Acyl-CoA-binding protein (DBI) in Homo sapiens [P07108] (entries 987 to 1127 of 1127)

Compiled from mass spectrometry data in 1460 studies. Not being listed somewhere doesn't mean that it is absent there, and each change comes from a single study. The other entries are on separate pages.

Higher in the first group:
- day 8 vs day 0 of neuronal induction, 2D culture [human ReNcell neural stem cells differentiated into neurons]: 2.6x (n=2)
- day 18 vs day 0 of neuronal induction, 2D culture [human ReNcell neural stem cells differentiated into neurons]: 3x (n=2)
- Sjögren's disease vs healthy controls [saliva of adult women]: 3.5x (n=19)
- 10 µM TBBPS vs DMSO (8 days) [in vitro differentiated human SGBS adipocytes]: 1.7x (n=4)
- differentiation for 10 days vs undifferentiated, wild type [human SH-SY5Y neuroblastoma cells]: 1.7x (n=3)
- CDS2 knockout vs control sgRNA [human SK-MEL-2 melanoma cells]: 1.5x (n=4)
- Sjögren's syndrome dry eye vs healthy subjects [tear fluid collected on Schirmer strips from human adults]: 1.8x (n=6)
- day 60 vs day 40 [intact dorsal forebrain-enriched telencephalic organoids grown from human H9 embryonic stem cells]: 1.3x (n=3)
- early-onset Alzheimer's disease vs age-matched cognitively unimpaired younger controls [post-mortem middle temporal lobe grey matter from human donors]: 3.9x (n=11)
- late-onset Alzheimer's disease vs age-matched cognitively unimpaired older controls [post-mortem middle temporal lobe grey matter from human donors]: 1.8x (n=31)
- TNF plus cycloheximide (24 h) vs before treatment [culture supernatant of human THP-1 cells]: 1.7x (n=4)
- PMA-differentiated M0 macrophages vs undifferentiated THP-1 monocytes [PMA-differentiated human THP-1 macrophages vs human THP-1 cells]: 1.7x (n=3)
- CKD stage 5 vs healthy controls [urine of adult people]: 3.7x (n=6)
- CKD stage 5 vs CKD stage 1 [urine of adult people]: 2.4x (n=9)
- 1 nM R1881 for 28 h vs DMSO [human VCaP prostate cancer cells after 2 days in hormone-deprived medium]: 2.2x (n=3)

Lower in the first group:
- 22Rv1 prostate cancer cells vs benign RWPE-1 cells, both in MEM [human 22Rv1 prostate cancer cells vs human RWPE-1 benign prostate epithelial cells]: 2.4x (n=3)
- PTGES3 CRISPRi knockdown vs control sgRNA [human 22Rv1 prostate cancer cells expressing CRISPRi]: 2x (n=3)
- dBET6-resistant vs parental [human A1847 ovarian cancer cells]: 1.7x (n=4)
- thalidomide-degrader-resistant vs parental [human A1847 ovarian cancer cells]: 2.2x (n=4)
- CR-1-31-B (10 nM, 36 h) vs DMSO [human A375 melanoma cells]: 1.7x (n=4)
- SARS-CoV-2 infection vs mock infection, both with DMSO [human A549-hACE2 cells]: 1.3x (n=2)
- TGS1 knockdown vs control shRNA [human acute myeloid leukaemia cells]: 1.6x (n=3)
- bone marrow (immature) reticulocytes vs circulating reticulocytes [human bone marrow reticulocytes vs human circulating reticulocytes isolated from peripheral blood]: 3x (n=4)
- myr-BRC4 (5 µM, 24 h) vs untreated [human BxPC-3 pancreatic carcinoma cells]: 3.7x (n=3)
- RS-35d (20 µM, 24 h) vs DMSO vehicle [human BxPC-3 pancreatic ductal adenocarcinoma cells]: 1.7x (n=3)
- neurons vs neural progenitor cells [cortical neurons differentiated from human induced pluripotent stem cells vs neural progenitor cells differentiated from human induced pluripotent stem cells]: 1.9x (n=6)
- cortical organoids (IDMA medium) vs undifferentiated iPSCs [10-week cortical organoids differentiated from human induced pluripotent stem cells vs human induced pluripotent stem cells (UCLiOO017-A-1 line)]: 2.7x (n=3)
- cortical organoids (BrainPhys medium) vs undifferentiated iPSCs [10-week cortical organoids differentiated from human induced pluripotent stem cells vs human induced pluripotent stem cells (UCLiOO017-A-1 line)]: 6.7x (n=3)
- P2 + P5 peptides vs untreated [secreted proteins in serum-free culture supernatant of primary human dermal fibroblasts]: quantified only in control (n=3)
- 30 days of differentiation vs undifferentiated stem cells [human neocortex-derived neuroepithelial stem cell cultures]: 1.6x (n=3)
- embryoid bodies vs iPSCs [embryoid bodies differentiated from human hi12 iPSCs vs human hi12 induced pluripotent stem cells]: 1.4x (n=3)
- hypoxia (1% O2, 1 week) vs normoxia (21% O2) [human HEK293 wild-type cells]: 1.7x (n=3)
- ATP5PD knockout vs wild type [human HEK293T cells]: 2x (n=3)
- MG132 vs DMSO in complete medium [human HEK293T cells]: 2x (n=4)
- MG132 vs DMSO in cysteine-free medium [human HEK293T cells]: 2.4x (n=4)
- PNPLA3-I148M vs wild-type PNPLA3 [human Hep3B hepatoma cells with endogenous PNPLA3 (HiBiT-tagged)]: 1.4x (n=8)
- HNF4A DNA-binding domain deletion vs wild type, at day 9 [hepatic progenitor cells (day 9 of differentiation) derived from human embryonic stem cells]: 1.8x (n=4)
- HCMV infection (72 h) vs mock, in wild-type cells [human HFF-1 foreskin fibroblasts]: 1.6x (n=4)
- MG132 (from 2 h after infection) vs no MG132, in vaccinia virus infection at 12 h [human HFFF-TERT fibroblasts]: 1.4x (n=3)
- day 1 vs day 0 of neuronal differentiation [H9 human embryonic stem cells differentiating into induced neurons by NGN2 induction]: 1.7x (n=2)
- day 2 vs day 0 of neuronal differentiation [H9 human embryonic stem cells differentiating into induced neurons by NGN2 induction]: 1.5x (n=2)
- day 4 vs day 0 of neuronal differentiation [H9 human embryonic stem cells differentiating into induced neurons by NGN2 induction]: 2.1x (n=2)
- day 6 vs day 0 of neuronal differentiation [H9 human embryonic stem cells differentiating into induced neurons by NGN2 induction]: 1.8x (n=2); this study has 8 more such comparisons
- iPSC 201B7 vs parental dermal fibroblasts [human induced pluripotent stem cells 201B7 vs human dermal fibroblasts HDF1388 in culture]: 1.8x (n=3)
- day 60 vs day 5 of maturation, cTnC D65A mutant [human iPSC-derived cardiomyocytes]: 7.3x (n=3)
- day 5 vs day 0 of doxycycline-induced NGN3 differentiation [human NGN3-inducible iPSC-derived neurons (NGN3m line) differentiated in culture]: 1.6x (n=3)
- day 5 vs day 3 of doxycycline-induced NGN3 differentiation [human NGN3-inducible iPSC-derived neurons (NGN3m line) differentiated in culture]: 1.7x (n=3)
- HSV-1 (MOI 1, 5 days) vs mock infection [human iPSC-derived (KOLF2.1J) neurons differentiated for 21 days]: 3x (n=3)
- day 7 of differentiation vs day 0 iPSCs [human Ff-I01 iPSCs differentiated into hepatocyte-like cells in 2D culture]: 5.6x (n=3)
- day 9 of differentiation vs day 0 iPSCs [human Ff-I01 iPSCs differentiated into hepatocyte-like cells in 2D culture]: 3.9x (n=3)
- day 11 of differentiation vs day 0 iPSCs [human Ff-I01 iPSCs differentiated into hepatocyte-like cells in 2D culture]: 4.4x (n=3)
- day 13 of differentiation vs day 0 iPSCs [human Ff-I01 iPSCs differentiated into hepatocyte-like cells in 2D culture]: 2.7x (n=3)
- day 17 of differentiation vs day 0 iPSCs [human Ff-I01 iPSCs differentiated into hepatocyte-like cells in 2D culture]: 2.5x (n=2)
- activation for 18 h vs unstimulated [human Jurkat T cells]: 1.5x (n=3)
- chronic BRAF-inhibitor resistant vs parental, both DMSO-treated [human K029A melanoma cells]: 2.7x (n=3)
- hepatocellular carcinoma tumor vs adjacent non-tumor tissue [liver tissue from patients with hepatocellular carcinoma]: 2.6x (n=124)
- lymphocyte-rich hepatocellular carcinoma vs adjacent normal tissue [formalin-fixed paraffin-embedded liver tissue from patients with hepatocellular carcinoma]: 1.8x (n=13)
- severe alcohol-related hepatitis vs healthy liver [RIPA-soluble protein fraction of human liver tissue]: 1.6x (n=11)
- fibrotic uninvolved airways vs non-fibrotic control airways [airway cells laser-microdissected from human lung tissue sections]: 1.9x (n=6)
- fibrotic honeycomb airways vs non-fibrotic control airways [airway cells laser-microdissected from human lung tissue sections]: 1.6x (n=6)
- co-culture with MDA-MB-231 cells (24 h, Transwell) vs culture alone [human MCF7 breast cancer cells]: 1.4x (n=3)
- co-culture with neural progenitor cells vs spheroids alone [human MCF-7 breast cancer cells FACS-sorted from 3D spheroids]: 2x (n=4)
- fixed for 24 h (0.1) vs fresh [single human MDA cells]: 1.7x (n=19)
- fixed for 24 h (0.3) vs fresh [single human MDA cells]: 2x (n=19)
- fixed for 24 h (1) vs fresh [single human MDA cells]: 2.6x (n=19)
- CX-5461 (18 h) vs untreated [human MDA-MB-231 breast cancer cells]: 1.6x (n=5)
- BMH-21 (18 h) vs untreated [human MDA-MB-231 breast cancer cells]: 1.8x (n=5)
- M2c (M-CSF, then IL-10) vs M1 (GM-CSF, then LPS and IFN-γ) [primary human monocyte-derived macrophages differentiated in vitro from blood CD14+ monocytes]: 5.1x (n=4)
- day 21 neural stem cells vs day 0 iPSCs [3D neural stem cell spheroids derived from human SBAD2 iPSCs by neural induction vs human SBAD2 induced pluripotent stem cells]: 1.9x (n=5)
- 5 uM brequinar (24 h) vs DMSO [human PaTu-8902 pancreatic cancer cells]: 1.4x (n=3)
- 500 nM brequinar (7 days) vs DMSO [human PaTu-8902 pancreatic cancer cells]: 2.2x (n=3)
- 5 uM brequinar (7 days) vs DMSO [human PaTu-8902 pancreatic cancer cells]: 1.8x (n=3)
- PC3 prostate cancer cells vs benign RWPE-1 cells, both in MEM [human PC3 prostate cancer cells vs human RWPE-1 benign prostate epithelial cells]: 1.7x (n=3)
- signet ring carcinoma cells vs non-cancerous epithelial cells [laser-microdissected cells from formalin-fixed prostate tissue of a patient with signet ring cell carcinoma]: 2.4x (n=3)
- castration-resistant VCaP-CR vs hormone-naive VCaP tumours [orthotopic tumours from human VCaP prostate cancer cells grown in the prostate of male nude mice]: 4.1x (n=3)
- 48 h after enzymatic dissociation vs undissociated monolayer [human induced pluripotent stem cell-derived retinal pigment epithelium monolayers]: 1.5x (n=3)
- retinoic acid in 10% FBS for 6 days vs undifferentiated [human SH-SY5Y neuroblastoma cells]: 1.5x (n=3)
- 2 days after wounding vs 1 day after wounding [full-thickness skin biopsies from leg wounds of healthy older adults]: 2.6x (n=14)
- 7 days after wounding vs 1 day after wounding [full-thickness skin biopsies from leg wounds of healthy older adults]: 2.9x (n=14)
- abrocitinib 4 weeks vs before treatment, lesional skin [skin tape strips from adults with moderate-to-severe atopic dermatitis, abrocitinib arm]: 2x (n=11)
- periprosthetic joint infection vs non-infectious arthroplasty failure [sonicate fluid from arthroplasty components removed at revision surgery from people]: 2x (n=24)
- 4 days vs 0 min of differentiation [human pluripotent stem cells differentiating into cerebral organoids]: 1.4x (n=4)
- 8 days vs 0 min of differentiation [human pluripotent stem cells differentiating into cerebral organoids]: 1.6x (n=4)
- MZ1-resistant vs parental [human SUM159 breast cancer cells]: 1.6x (n=4)
- oxaliplatin vs untreated, both with scramble siRNA [human SW620 colorectal cancer cells]: 2.8x (n=3)
- oxaliplatin vs untreated, both with OGT knockdown [human SW620 colorectal cancer cells]: 1.7x (n=3)
- M1 polarisation (IFN-γ and LPS) vs unpolarised M0 [serum-free conditioned medium from PMA-differentiated human THP-1 macrophages]: 2.1x (n=3)
- temozolomide for 21 days vs untreated [human U251 glioblastoma cells under continuous temozolomide treatment]: 1.7x (n=5)
- U266 EVs vs MM.1s EVs [extracellular vesicles from human U266 multiple myeloma cells vs extracellular vesicles from human MM.1s multiple myeloma cells]: 7.2x (n=3)
- TA shRNA knockdown vs no knockdown, both with doxycycline for 9 days [human WaGa Merkel cell carcinoma cells]: 2.1x (n=3)
- TA shRNA knockdown vs wild type (10 days) [human WaGa Merkel cell carcinoma cells]: 1.6x (n=3)

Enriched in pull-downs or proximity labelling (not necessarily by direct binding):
- 3D spheroids (tumor-initiating cell enriched) vs 2D culture [human L3.6sl pancreatic cancer cells]: 1.3x (n=2)
- 673A-Ald probe pull-down vs DMSO no-probe control [streptavidin pull-downs from human cells with doxycycline-induced NRAS Q61R expression after 14 days of senescence induction]: quantified only in 673A-Ald probe (n=4)
- C5a peptidase pull-down vs GFP alone [Strep-Tactin pull-downs from pooled human saliva]: quantified only in C5AP (n=3, technical repeats)

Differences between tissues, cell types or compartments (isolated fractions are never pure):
- embryonal carcinoma cells vs foreskin fibroblasts [Homo sapiens]: 3.1x lower (n=3)
- primary adipocytes vs stromal vascular fraction [Homo sapiens]: 6.7x higher (n=7)
- density fraction 4 (endo-lysosomal-enriched EVs) vs fraction 1 (plasma membrane-enriched EVs) [extracellular vesicles isolated by density gradient from postmortem brain tissue of individuals with Alzheimer's disease]: 2.6x lower (n=8)
- density fraction 7 (mitochondria-enriched EVs) vs fraction 4 (endo-lysosomal-enriched EVs) [extracellular vesicles isolated by density gradient from postmortem brain tissue of individuals with Alzheimer's disease]: 2.4x lower (n=8)
- density fraction 8 vs fraction 1 [extracellular vesicles isolated by density gradient from postmortem brain tissue of individuals with Alzheimer's disease]: 9.3x lower (n=5)
- CAF secretome vs colorectal cancer cell secretome [Homo sapiens culture medium]: 1.4x lower (n=9)
- P1 subpopulation vs unfractionated bulk sEVs [Homo sapiens cardiac progenitor cells extracellular vesicles]: 2.7x higher (n=4)
- nucleus vs cytosol, resting cells [Homo sapiens CD4+ T cells]: 6.5x lower (n=3)
- membrane/organelle fraction vs cytosol, resting cells [Homo sapiens CD4+ T cells]: 3.7x lower (n=3)
- extracellular vesicles vs input CSF [Homo sapiens cerebrospinal fluid]: 9.7x lower (n=2, technical repeats)
- nucleus vs cytoplasm in mock-infected cells [Homo sapiens cultured cells]: 13x lower (n=4)
- embryonic stem cells vs foreskin fibroblasts [Homo sapiens]: 2.4x lower (n=3)
- fibroblasts vs embryonic stem cells [Homo sapiens]: 2.7x lower (n=3)
- fibroblastic foci vs IPF alveoli [laser-capture microdissected formalin-fixed lung tissue from humans]: 1.8x lower (n=12)
- foreskin fibroblasts vs H9 embryonic stem cells [Homo sapiens]: 2x lower (n=3)
- foreskin fibroblasts vs HS980 embryonic stem cells [Homo sapiens]: 1.9x lower (n=3)
- hepatic stellate cells vs hepatocytes [Homo sapiens]: 9.8x lower (n=3)
- HepG2 cells vs PH5CH hepatocytes [Homo sapiens]: 1.9x lower (n=3)
- Huh-7 Lunet hepatoma cells vs HEK293 cells [Homo sapiens]: 4.8x higher (n=4)
- hiPS cells vs HEK293 cells, both carrying inducible KRAB-dCas9 [Homo sapiens]: 1.8x higher (n=3)
- KURAMOCHI vs NIHOVCAR3 cells [Homo sapiens]: 1.6x higher (n=6)
- liver sinusoidal endothelial cells vs hepatocytes [Homo sapiens]: 6.7x lower (n=3)
- low-density vs normal-density neutrophils, both from G-CSF-treated donors [Homo sapiens]: 3.1x lower (n=6)
- nucleus vs whole cell input [human neural stem cells]: 2.2x lower (n=4)
- nucleus vs cytosol [human neural stem cells]: 2.9x lower (n=4)
- hSYN1::dTomato+ neurons vs SOX2::EGFP+ progenitors at day 40 [Homo sapiens]: 1.3x higher (n=3)
- hSYN1::dTomato+ neurons vs SOX2::EGFP+ progenitors at day 60 [Homo sapiens]: 1.4x lower (n=3)
- hSYN1::dTomato+ neurons vs SOX2::EGFP+ progenitors at day 90 [Homo sapiens]: 1.8x lower (n=3)
- hSYN1::dTomato+ neurons vs SOX2::EGFP+ progenitors at day 120 [Homo sapiens]: 2.2x lower (n=3)
- PC3 vs 22RV1 cells, both vehicle controls in full medium [Homo sapiens]: 3.4x lower (n=2)
- small membrane-bound remnants vs cell lysate [human SW620 colorectal cancer cells]: 2x lower (n=3)
- fibroblast-like synoviocytes vs mesenchymal stromal cells [Homo sapiens]: 2.2x higher (n=5)
- type 2 vs type 1 fibres, before training [Homo sapiens]: 1.6x lower (n=5)
- whole adipose tissue vs stromal vascular fraction [Homo sapiens]: 2.3x higher (n=7)

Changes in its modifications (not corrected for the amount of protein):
- K55 acetylation (P07108): HDAC3 knockout with catalytically inactive HDAC3 vs wild type [human HAP1 cells]: 1.4x lower (n=3)
- K63 acetylation (P07108): HDAC3 knockout with catalytically inactive HDAC3 vs wild type [human HAP1 cells]: 1.5x lower (n=3)
- S2 phosphorylation (P07108): MRTX1257 (24 h) vs DMSO [human MIA PaCa-2 pancreatic cancer cells]: 4.6x higher (n=4)
- S2 phosphorylation (P07108): 18 nM carfilzomib (24 h) vs DMSO [human MM.1S multiple myeloma cells]: 14x higher (n=3)
- S2 phosphorylation (P07108): vvDD-IL2 vaccinia virus infection vs mock [human PANC-1 pancreatic carcinoma cells]: 1.6x higher (n=4)
- S2 phosphorylation (P07108): DYRK1A(WT)-SFB overexpression vs parental [human RPE-1 retinal pigment epithelial cells]: 1.8x lower (n=4)
- S2 phosphorylation (P07108): kinase-dead DYRK1A(K188R)-SFB vs wild-type DYRK1A-SFB overexpression [human RPE-1 retinal pigment epithelial cells]: 1.4x higher (n=4)
- S2 phosphorylation (P07108): 1 day vs 0 min of differentiation [human pluripotent stem cells differentiating into cerebral organoids]: 1.6x lower (n=4)
- S2 phosphorylation (P07108): 8 days vs 0 min of differentiation [human pluripotent stem cells differentiating into cerebral organoids]: 1.7x lower (n=4)
- S2 phosphorylation (P07108): MRTX1257 (24 h) vs DMSO [human SW837 colorectal cancer cells]: 1.3x higher (n=4)
- Y29 tyrosine phosphorylation (P07108): CSK inhibitor (15 min) vs DMSO [human DOHH2 B-cell lymphoma cells]: 1.5x higher (n=3)
- Y29 tyrosine phosphorylation (P07108): CSK inhibitor (120 min) vs DMSO [human DOHH2 B-cell lymphoma cells]: 1.6x higher (n=3)
- Y29 tyrosine phosphorylation (P07108): CSK inhibitor (120 min) vs DMSO [human TMD8 B-cell lymphoma cells]: 2.1x higher (n=3)